== Chondrolectin (Chodl) in Mus musculus ==

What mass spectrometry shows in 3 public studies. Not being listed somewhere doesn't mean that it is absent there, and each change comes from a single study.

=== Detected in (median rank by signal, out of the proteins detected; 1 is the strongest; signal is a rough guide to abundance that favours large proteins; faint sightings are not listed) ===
urine — #950 of 2000 (1 study)
primary neurons — #5300 of 9200 (1 study)

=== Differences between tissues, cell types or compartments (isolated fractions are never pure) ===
cranial vs spinal motor neurons, both untreated at 0 h, in Mus musculus: 2.9x lower (n=2)